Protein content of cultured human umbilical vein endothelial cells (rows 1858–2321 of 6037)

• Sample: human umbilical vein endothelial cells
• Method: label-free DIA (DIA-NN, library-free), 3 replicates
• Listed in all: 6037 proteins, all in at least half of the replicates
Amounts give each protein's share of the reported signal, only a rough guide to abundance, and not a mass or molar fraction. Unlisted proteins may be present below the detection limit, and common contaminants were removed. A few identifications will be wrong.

1858. RPRD1B [Q9NQG5] [67 ppm]
1859. ATP6V1C1 [P21283] [67 ppm]
1860. MRPS21 [P82921] [67 ppm]
1861. DHRS7 [Q9Y394] [67 ppm]
1862. VPS53 [Q5VIR6] [67 ppm]
1863. SIGMAR1 [Q99720] [67 ppm]
1864. EXOC7 [Q9UPT5] [67 ppm]
1865. STAT2 [P52630] [67 ppm]
1866. APOOL [Q6UXV4] [67 ppm]
1867. NECTIN2 [Q92692] [66 ppm]
1868. DAP3 [P51398] [66 ppm]
1869. THRAP3 [Q9Y2W1] [66 ppm]
1870. TMX4 [Q9H1E5] [66 ppm]
1871. ACBD3 [Q9H3P7] [66 ppm]
1872. SUN1 [O94901] [66 ppm]
1873. PPIF [P30405] [66 ppm]
1874. MYLK2 [Q9H1R3] [66 ppm]
1875. SLC16A3 [O15427] [66 ppm]
1876. ARL2 [P36404] [66 ppm]
1877. LEMD2 [Q8NC56] [66 ppm]
1878. EXOSC4 [Q9NPD3] [66 ppm]
1879. PPP4R1 [Q8TF05] [66 ppm]
1880. NAGLU [P54802] [66 ppm]
1881. PPFIBP1 [Q86W92] [66 ppm]
1882. AIDA [Q96BJ3] [65 ppm]
1883. PIEZO1 [Q92508] [65 ppm]
1884. INPP1 [P49441] [65 ppm]
1885. AP1G1 [O43747] [65 ppm]
1886. BCCIP [Q9P287] [65 ppm]
1887. LRRC40 [Q9H9A6] [65 ppm]
1888. FAM114A1 [Q8IWE2] [65 ppm]
1889. HINT1 [P49773] [65 ppm]
1890. UTP14A [Q9BVJ6] [65 ppm]
1891. DPP9 [Q86TI2] [65 ppm]
1892. EFHD2 [Q96C19] [65 ppm]
1893. FAHD2B/FAHD2A [Q6P2I3] [65 ppm]
1894. TRIOBP [Q9H2D6] [65 ppm]
1895. MPC2 [O95563] [65 ppm]
1896. CPSF1 [Q10570] [65 ppm]
1897. EXOSC2 [Q13868] [65 ppm]
1898. NR2F2 [P24468] [65 ppm]
1899. MVB12A [Q96EY5] [64 ppm]
1900. BLM [P54132] [64 ppm]
1901. DDX47 [Q9H0S4] [64 ppm]
1902. NOL6 [Q9H6R4] [64 ppm]
1903. CAVIN3 [Q969G5] [64 ppm]
1904. CRYZ [Q08257] [64 ppm]
1905. DBT [P11182] [64 ppm]
1906. RAP2A/RAP2B/RAP2C [P10114] [64 ppm]
1907. FHOD1 [Q9Y613] [64 ppm]
1908. PATL1 [Q86TB9] [64 ppm]
1909. SCYL1 [Q96KG9] [64 ppm]
1910. VPS13C [Q709C8] [63 ppm]
1911. SEPTIN10 [Q9P0V9] [63 ppm]
1912. CPD [O75976] [63 ppm]
1913. SPATA20 [Q8TB22] [63 ppm]
1914. MRE11 [P49959] [63 ppm]
1915. RRM2B [Q7LG56] [63 ppm]
1916. NUMB [P49757] [63 ppm]
1917. VAPB [O95292] [63 ppm]
1918. METTL1 [Q9UBP6] [63 ppm]
1919. PPIL1 [Q9Y3C6] [63 ppm]
1920. MRPL13 [Q9BYD1] [63 ppm]
1921. DDAH1 [O94760] [63 ppm]
1922. SF3A2 [Q15428] [63 ppm]
1923. IGBP1 [P78318] [63 ppm]
1924. P4HA2 [O15460] [63 ppm]
1925. TOMM20 [Q15388] [63 ppm]
1926. DNAJC11 [Q9NVH1] [63 ppm]
1927. GBP1 [P32455] [63 ppm]
1928. IVD [P26440] [63 ppm]
1929. TAF15 [Q92804] [63 ppm]
1930. KPNA1 [P52294] [63 ppm]
1931. MAP1A [P78559] [63 ppm]
1932. ITGA3 [P26006] [63 ppm]
1933. NUMA1 [Q14980] [63 ppm]
1934. PES1 [O00541] [63 ppm]
1935. Q6ZSR9, Uncharacterized protein FLJ45252 [63 ppm]
1936. AIP [O00170] [62 ppm]
1937. CTSZ [Q9UBR2] [62 ppm]
1938. ADAM9 [Q13443] [62 ppm]
1939. HPDL [Q96IR7] [62 ppm]
1940. SCAMP1 [O15126] [62 ppm]
1941. LUC7L3 [O95232] [62 ppm]
1942. MARCHF5 [Q9NX47] [62 ppm]
1943. ZNF185 [O15231] [62 ppm]
1944. NOC2L [Q9Y3T9] [62 ppm]
1945. EMC7 [Q9NPA0] [62 ppm]
1946. PKN2 [Q16513] [61 ppm]
1947. FIP1L1 [Q6UN15] [61 ppm]
1948. DNASE2 [O00115] [61 ppm]
1949. MRPS2 [Q9Y399] [61 ppm]
1950. PDCD11 [Q14690] [61 ppm]
1951. NRBP1 [Q9UHY1] [61 ppm]
1952. VPS11 [Q9H270] [61 ppm]
1953. SORBS3 [O60504] [61 ppm]
1954. EPN2 [O95208] [61 ppm]
1955. CDC42BPB [Q9Y5S2] [61 ppm]
1956. SNX17 [Q15036] [61 ppm]
1957. RPA2 [P15927] [61 ppm]
1958. NDUFS5 [O43920] [61 ppm]
1959. MRPL21 [Q7Z2W9] [61 ppm]
1960. HSDL1 [Q3SXM5] [60 ppm]
1961. RRP12 [Q5JTH9] [60 ppm]
1962. MYO6 [Q9UM54] [60 ppm]
1963. CDS2 [O95674] [60 ppm]
1964. TIMM13 [Q9Y5L4] [60 ppm]
1965. VPS18 [Q9P253] [60 ppm]
1966. RBM4 [Q9BWF3] [60 ppm]
1967. PLD1 [Q13393] [60 ppm]
1968. H1-2 [P16403] [60 ppm]
1969. COL5A2 [P05997] [60 ppm]
1970. ACP1 [P24666] [60 ppm]
1971. S100A16 [Q96FQ6] [60 ppm]
1972. NOL9 [Q5SY16] [60 ppm]
1973. TBC1D9B [Q66K14] [60 ppm]
1974. NMD3 [Q96D46] [60 ppm]
1975. EIF4B [P23588] [60 ppm]
1976. TMED1 [Q13445] [60 ppm]
1977. FKBP11 [Q9NYL4] [59 ppm]
1978. NAGA [P17050] [59 ppm]
1979. ATP6AP1 [Q15904] [59 ppm]
1980. PPP4C [P60510] [59 ppm]
1981. ALG1 [Q9BT22] [59 ppm]
1982. SORD [Q00796] [59 ppm]
1983. PTCD3 [Q96EY7] [59 ppm]
1984. PAF1 [Q8N7H5] [59 ppm]
1985. BCAP31 [P51572] [59 ppm]
1986. MT-ND5 [P03915] [59 ppm]
1987. GTPBP4 [Q9BZE4] [59 ppm]
1988. BPNT2 [Q9NX62] [59 ppm]
1989. NEU1 [Q99519] [59 ppm]
1990. SMC1A [Q14683] [59 ppm]
1991. ME3 [Q16798] [59 ppm]
1992. ADD1 [P35611] [59 ppm]
1993. NDUFAF4 [Q9P032] [59 ppm]
1994. PARVA [Q9NVD7] [59 ppm]
1995. TFAM [Q00059] [59 ppm]
1996. PPID [Q08752] [59 ppm]
1997. GTF2E1 [P29083] [58 ppm]
1998. CDC73 [Q6P1J9] [58 ppm]
1999. PSIP1 [O75475] [58 ppm]
2000. ATXN2L [Q8WWM7] [58 ppm]
2001. DPP4 [P27487] [58 ppm]
2002. ARAP3 [Q8WWN8] [58 ppm]
2003. DYNC1LI1 [Q9Y6G9] [58 ppm]
2004. ADD3 [Q9UEY8] [58 ppm]
2005. ZC3H15 [Q8WU90] [58 ppm]
2006. EIF2B3 [Q9NR50] [58 ppm]
2007. ADGRF5 [Q8IZF2] [58 ppm]
2008. BAG6 [P46379] [58 ppm]
2009. APEH [P13798] [58 ppm]
2010. MRPS31 [Q92665] [58 ppm]
2011. CYTH3/CYTH1/CYTH2 [O43739] [58 ppm]
2012. SRSF4 [Q08170] [58 ppm]
2013. ITPR2 [Q14571] [58 ppm]
2014. PFKM [P08237] [58 ppm]
2015. RAB27B/RAB27A [O00194] [58 ppm]
2016. OSBPL9 [Q96SU4] [58 ppm]
2017. ATL2 [Q8NHH9] [58 ppm]
2018. SPTLC1 [O15269] [58 ppm]
2019. PPP6C [O00743] [57 ppm]
2020. SDF2L1 [Q9HCN8] [57 ppm]
2021. PIGT [Q969N2] [57 ppm]
2022. SON [P18583] [57 ppm]
2023. SCYL2 [Q6P3W7] [57 ppm]
2024. SARS2 [Q9NP81] [57 ppm]
2025. SEPTIN8 [Q92599] [57 ppm]
2026. FLOT2 [Q14254] [57 ppm]
2027. MMUT [P22033] [57 ppm]
2028. QDPR [P09417] [57 ppm]
2029. LARP1B/LARP1 [Q659C4] [57 ppm]
2030. GJA1 [P17302] [57 ppm]
2031. THYN1 [Q9P016] [57 ppm]
2032. EFL1 [Q7Z2Z2] [57 ppm]
2033. MBNL2/MBNL1 [Q5VZF2] [57 ppm]
2034. COPE [O14579] [57 ppm]
2035. MPRIP [Q6WCQ1] [57 ppm]
2036. TMBIM6 [P55061] [57 ppm]
2037. MCCC2 [Q9HCC0] [57 ppm]
2038. USP10 [Q14694] [57 ppm]
2039. MCU [Q8NE86] [57 ppm]
2040. RAB23 [Q9ULC3] [57 ppm]
2041. NR2F1/NR2F2 [P10589] [57 ppm]
2042. ZC3HAV1 [Q7Z2W4] [57 ppm]
2043. MRPL58 [Q14197] [57 ppm]
2044. ABHD12 [Q8N2K0] [57 ppm]
2045. CPSF7 [Q8N684] [56 ppm]
2046. UCHL1 [P09936] [56 ppm]
2047. MRPL20 [Q9BYC9] [56 ppm]
2048. DIAPH1 [O60610] [56 ppm]
2049. PBDC1 [Q9BVG4] [56 ppm]
2050. PEDS1 [A5PLL7] [56 ppm]
2051. UQCR10 [Q9UDW1] [56 ppm]
2052. WLS [Q5T9L3] [56 ppm]
2053. ACOX1 [Q15067] [56 ppm]
2054. DENR [O43583] [56 ppm]
2055. TUBAL3 [A6NHL2] [56 ppm]
2056. CTPS1 [P17812] [56 ppm]
2057. CD2AP [Q9Y5K6] [56 ppm]
2058. DNASE1L1 [P49184] [56 ppm]
2059. NME3 [Q13232] [56 ppm]
2060. PPIG [Q13427] [56 ppm]
2061. SUPT5H [O00267] [56 ppm]
2062. SEPTIN6 [Q14141] [56 ppm]
2063. MCM6 [Q14566] [56 ppm]
2064. TSR1 [Q2NL82] [56 ppm]
2065. WFS1 [O76024] [56 ppm]
2066. HSPA4L [O95757] [56 ppm]
2067. ACE [P12821] [56 ppm]
2068. METAP2 [P50579] [56 ppm]
2069. ARFGEF2/ARFGEF1 [Q9Y6D5] [56 ppm]
2070. RRAS2 [P62070] [56 ppm]
2071. LRCH4 [O75427] [56 ppm]
2072. IK [Q13123] [55 ppm]
2073. OSGEP [Q9NPF4] [55 ppm]
2074. HSPA14 [Q0VDF9] [55 ppm]
2075. BCLAF1 [Q9NYF8] [55 ppm]
2076. LEMD3 [Q9Y2U8] [55 ppm]
2077. NOP10 [Q9NPE3] [55 ppm]
2078. SMPD4 [Q9NXE4] [55 ppm]
2079. POLR2A [P24928] [55 ppm]
2080. GGCT [O75223] [55 ppm]
2081. CSTF1 [Q05048] [55 ppm]
2082. CELF2 [O95319] [55 ppm]
2083. MGST2 [Q99735] [55 ppm]
2084. STK10 [O94804] [55 ppm]
2085. PTBP2 [Q9UKA9] [55 ppm]
2086. AFG3L2 [Q9Y4W6] [55 ppm]
2087. VAMP5 [O95183] [55 ppm]
2088. RCL1 [Q9Y2P8] [55 ppm]
2089. PVR [P15151] [55 ppm]
2090. FKBP15 [Q5T1M5] [55 ppm]
2091. STXBP1 [P61764] [55 ppm]
2092. CDC5L [Q99459] [55 ppm]
2093. METAP1 [P53582] [55 ppm]
2094. GSTZ1 [O43708] [55 ppm]
2095. PQBP1 [O60828] [55 ppm]
2096. MCM2 [P49736] [55 ppm]
2097. RCN3 [Q96D15] [55 ppm]
2098. FAM107B [Q9H098] [54 ppm]
2099. DNAJC9 [Q8WXX5] [54 ppm]
2100. PDXDC1 [Q6P996] [54 ppm]
2101. TOMM7 [Q9P0U1] [54 ppm]
2102. TAPBP [O15533] [54 ppm]
2103. REEP5 [Q00765] [54 ppm]
2104. PDHX [O00330] [54 ppm]
2105. MRPL28 [Q13084] [54 ppm]
2106. PRORP [O15091] [54 ppm]
2107. WDR3 [Q9UNX4] [54 ppm]
2108. SLC2A3 [P11169] [54 ppm]
2109. PMPCA [Q10713] [54 ppm]
2110. SNAP29 [O95721] [54 ppm]
2111. TBCEL [Q5QJ74] [54 ppm]
2112. CNTNAP3B/CNTNAP3 [Q96NU0] [54 ppm]
2113. WTAP [Q15007] [54 ppm]
2114. ZMPSTE24 [O75844] [54 ppm]
2115. HTRA2 [O43464] [54 ppm]
2116. TRAPPC1 [Q9Y5R8] [54 ppm]
2117. SNX12 [Q9UMY4] [54 ppm]
2118. WDR5 [P61964] [54 ppm]
2119. PPP1R10 [Q96QC0] [54 ppm]
2120. DOCK10 [Q96BY6] [54 ppm]
2121. MRPL46 [Q9H2W6] [53 ppm]
2122. VPS51 [Q9UID3] [53 ppm]
2123. RBM4B/RBM4 [Q9BQ04] [53 ppm]
2124. RAD50 [Q92878] [53 ppm]
2125. GSPT1/GSPT2 [P15170] [53 ppm]
2126. NAA10 [P41227] [53 ppm]
2127. TAMM41 [Q96BW9] [53 ppm]
2128. TMSB10 [P63313] [53 ppm, seen in 2 of 3]
2129. ARHGEF7 [Q14155] [53 ppm]
2130. SEC14L2 [O76054] [53 ppm]
2131. DDX19B [Q9UMR2] [53 ppm]
2132. NDRG3 [Q9UGV2] [53 ppm]
2133. RPP40 [O75818] [53 ppm]
2134. LARP4B [Q92615] [53 ppm]
2135. WBP11 [Q9Y2W2] [53 ppm]
2136. TUBG1 [P23258] [53 ppm]
2137. PTGS1 [P23219] [53 ppm]
2138. DTYMK [P23919] [53 ppm]
2139. SKIC3 [Q6PGP7] [53 ppm]
2140. MTX1 [Q13505] [53 ppm]
2141. GRB10 [Q13322] [53 ppm]
2142. RBFOX2 [O43251] [53 ppm]
2143. LBR [Q14739] [53 ppm]
2144. LAMTOR2 [Q9Y2Q5] [53 ppm]
2145. PI4K2A [Q9BTU6] [53 ppm]
2146. RPL35 [P42766] [52 ppm]
2147. SART1 [O43290] [52 ppm]
2148. CIAO1 [O76071] [52 ppm]
2149. SMC3 [Q9UQE7] [52 ppm]
2150. GET1 [O00258] [52 ppm]
2151. AASDHPPT [Q9NRN7] [52 ppm]
2152. PDPR [Q8NCN5] [52 ppm]
2153. TRNT1 [Q96Q11] [52 ppm]
2154. YIPF3 [Q9GZM5] [52 ppm]
2155. HHIP [Q96QV1] [52 ppm]
2156. LRRC8C [Q8TDW0] [52 ppm]
2157. EXT2 [Q93063] [52 ppm]
2158. ATP2B3 [Q16720] [52 ppm, seen in 2 of 3]
2159. CMAS [Q8NFW8] [52 ppm]
2160. CELF1 [Q92879] [52 ppm]
2161. CLPTM1L [Q96KA5] [52 ppm]
2162. NAA15 [Q9BXJ9] [52 ppm]
2163. GNAS [P63092] [52 ppm]
2164. EIF1AX [P47813] [52 ppm]
2165. LANCL1 [O43813] [52 ppm]
2166. NT5DC2 [Q9H857] [52 ppm]
2167. PWP2 [Q15269] [52 ppm]
2168. AUP1 [Q9Y679] [51 ppm]
2169. VPS45 [Q9NRW7] [51 ppm]
2170. AGFG2 [O95081] [51 ppm]
2171. NRP1 [O14786] [51 ppm]
2172. HTATIP2 [Q9BUP3] [51 ppm]
2173. MAGOH/MAGOHB [P61326] [51 ppm]
2174. KPNA6 [O60684] [51 ppm]
2175. NUDCD3 [Q8IVD9] [51 ppm]
2176. PTPRJ [Q12913] [51 ppm]
2177. SKIC8 [Q9GZS3] [51 ppm]
2178. RASA1 [P20936] [51 ppm]
2179. SNW1 [Q13573] [51 ppm]
2180. RAD21 [O60216] [51 ppm]
2181. TPP2 [P29144] [51 ppm]
2182. CLPB [Q9H078] [51 ppm]
2183. UBR4 [Q5T4S7] [51 ppm]
2184. IGFBP7 [Q16270] [51 ppm]
2185. NDUFA5 [Q16718] [51 ppm]
2186. MAK16 [Q9BXY0] [51 ppm]
2187. CLPX [O76031] [51 ppm]
2188. SMARCB1 [Q12824] [51 ppm]
2189. PSMB8 [P28062] [51 ppm]
2190. MCM4 [P33991] [51 ppm]
2191. NELFB [Q8WX92] [51 ppm]
2192. ZC3H7B [Q9UGR2] [51 ppm]
2193. SELENOT [P62341] [51 ppm]
2194. MGAT2 [Q10469] [50 ppm]
2195. AATF [Q9NY61] [50 ppm]
2196. ARFGAP1 [Q8N6T3] [50 ppm]
2197. ISOC2 [Q96AB3] [50 ppm]
2198. TIMM23 [O14925] [50 ppm]
2199. MTX2 [O75431] [50 ppm]
2200. WDFY1 [Q8IWB7] [50 ppm]
2201. ACSL1 [P33121] [50 ppm]
2202. SHANK3 [Q9BYB0] [50 ppm]
2203. TBRG4 [Q969Z0] [50 ppm]
2204. KBTBD2 [Q8IY47] [50 ppm]
2205. ICAM1 [P05362] [50 ppm]
2206. SKIC2 [Q15477] [50 ppm]
2207. PBXIP1 [Q96AQ6] [50 ppm]
2208. PHLDB1 [Q86UU1] [50 ppm]
2209. XXYLT1 [Q8NBI6] [50 ppm]
2210. OSBP [P22059] [50 ppm]
2211. CRMP1 [Q14194] [50 ppm, seen in 2 of 3]
2212. SBDS [Q9Y3A5] [50 ppm]
2213. ADSL [P30566] [50 ppm]
2214. LNPEP [Q9UIQ6] [50 ppm]
2215. TMX2 [Q9Y320] [50 ppm]
2216. EIF2B5 [Q13144] [50 ppm]
2217. CCDC22 [O60826] [50 ppm]
2218. RBX1 [P62877] [50 ppm]
2219. RAVER1 [Q8IY67] [50 ppm]
2220. ABCF3 [Q9NUQ8] [50 ppm]
2221. AAK1 [Q2M2I8] [50 ppm]
2222. CCAR1 [Q8IX12] [50 ppm]
2223. PIGG [Q5H8A4] [50 ppm]
2224. ARMC10 [Q8N2F6] [50 ppm]
2225. EDF1 [O60869] [49 ppm]
2226. GNPAT [O15228] [49 ppm]
2227. KHDRBS3 [O75525] [49 ppm]
2228. MMAB [Q96EY8] [49 ppm]
2229. EDC4 [Q6P2E9] [49 ppm]
2230. DHRS4 [Q9BTZ2] [49 ppm]
2231. SNX4 [O95219] [49 ppm]
2232. CNPY2 [Q9Y2B0] [49 ppm]
2233. HAT1 [O14929] [49 ppm]
2234. PPP3CA [Q08209] [49 ppm]
2235. NADSYN1 [Q6IA69] [49 ppm]
2236. MRPL16 [Q9NX20] [49 ppm]
2237. PSMG1 [O95456] [49 ppm]
2238. EMD [P50402] [49 ppm]
2239. SENP3 [Q9H4L4] [49 ppm]
2240. NGDN [Q8NEJ9] [49 ppm]
2241. ALDH4A1 [P30038] [49 ppm]
2242. NASP [P49321] [49 ppm]
2243. MCMBP [Q9BTE3] [49 ppm]
2244. VIRMA [Q69YN4] [49 ppm]
2245. UBE3C [Q15386] [49 ppm]
2246. PIK3C2A [O00443] [49 ppm]
2247. GIMAP8 [Q8ND71] [49 ppm]
2248. GOLPH3L/GOLPH3 [Q9H4A5] [49 ppm]
2249. MRPL47 [Q9HD33] [49 ppm]
2250. DDX54 [Q8TDD1] [49 ppm]
2251. PPP1R12A [O14974] [49 ppm]
2252. WARS2 [Q9UGM6] [49 ppm]
2253. BRIX1 [Q8TDN6] [49 ppm]
2254. UBE2L6 [O14933] [49 ppm]
2255. TOR4A [Q9NXH8] [49 ppm]
2256. ERBIN [Q96RT1] [48 ppm]
2257. RBMS1 [P29558] [48 ppm]
2258. RBM17 [Q96I25] [48 ppm]
2259. WDR18 [Q9BV38] [48 ppm]
2260. IMPDH1 [P20839] [48 ppm]
2261. DHX30 [Q7L2E3] [48 ppm]
2262. TMEM11 [P17152] [48 ppm]
2263. DDX50 [Q9BQ39] [48 ppm]
2264. ABI3 [Q9P2A4] [48 ppm]
2265. EXOSC6 [Q5RKV6] [48 ppm]
2266. UHRF2 [Q96PU4] [48 ppm]
2267. YTHDF2 [Q9Y5A9] [48 ppm]
2268. PACSIN2 [Q9UNF0] [48 ppm]
2269. AGFG1 [P52594] [48 ppm]
2270. UBE2Q1 [Q7Z7E8] [48 ppm]
2271. PAFAH1B3 [Q15102] [48 ppm]
2272. GNPDA2 [Q8TDQ7] [48 ppm]
2273. TAP2 [Q03519] [48 ppm]
2274. PRPSAP2 [O60256] [48 ppm]
2275. TANC1 [Q9C0D5] [48 ppm]
2276. EIF1B/EIF1 [O60739] [48 ppm]
2277. MTG1 [Q9BT17] [48 ppm]
2278. TXNDC12 [O95881] [48 ppm]
2279. CTTNBP2NL [Q9P2B4] [48 ppm]
2280. PGRMC1 [O00264] [48 ppm]
2281. HSPA12B [Q96MM6] [48 ppm]
2282. RUFY1 [Q96T51] [48 ppm]
2283. NHLRC2 [Q8NBF2] [48 ppm]
2284. DNAJA3 [Q96EY1] [47 ppm]
2285. EIF2B4 [Q9UI10] [47 ppm]
2286. ELOB [Q15370] [47 ppm]
2287. CDK17 [Q00537] [47 ppm]
2288. GRSF1 [Q12849] [47 ppm]
2289. MSH2 [P43246] [47 ppm]
2290. SNX1 [Q13596] [47 ppm]
2291. ACOX3 [O15254] [47 ppm]
2292. SUPT6H [Q7KZ85] [47 ppm]
2293. USP47 [Q96K76] [47 ppm]
2294. ITPRID2 [P28290] [47 ppm]
2295. UQCC1 [Q9NVA1] [47 ppm]
2296. IWS1 [Q96ST2] [47 ppm]
2297. LPCAT4 [Q643R3] [47 ppm]
2298. KCNAB2 [Q13303] [47 ppm, seen in 2 of 3]
2299. MYO5C/MYO5A [Q9NQX4] [47 ppm]
2300. NUP133 [Q8WUM0] [47 ppm]
2301. RAB34 [Q9BZG1] [47 ppm]
2302. CEP170 [Q5SW79] [47 ppm]
2303. RPL34 [P49207] [47 ppm]
2304. RAPH1 [Q70E73] [47 ppm]
2305. THUMPD1 [Q9NXG2] [47 ppm]
2306. SLC12A2 [P55011] [47 ppm]
2307. CASP6 [P55212] [47 ppm]
2308. RMDN3 [Q96TC7] [47 ppm]
2309. SPAG9 [O60271] [47 ppm]
2310. ASNS [P08243] [47 ppm]
2311. NUP62 [P37198] [47 ppm]
2312. NCOA5 [Q9HCD5] [47 ppm]
2313. PTPRB [P23467] [46 ppm]
2314. RHOT2 [Q8IXI1] [46 ppm]
2315. PAWR [Q96IZ0] [46 ppm]
2316. H1-10 [Q92522] [46 ppm]
2317. SNX27 [Q96L92] [46 ppm]
2318. MEMO1 [Q9Y316] [46 ppm]
2319. ARHGEF15 [O94989] [46 ppm]
2320. PUS7 [Q96PZ0] [46 ppm]
2321. COL4A2 [P08572] [46 ppm]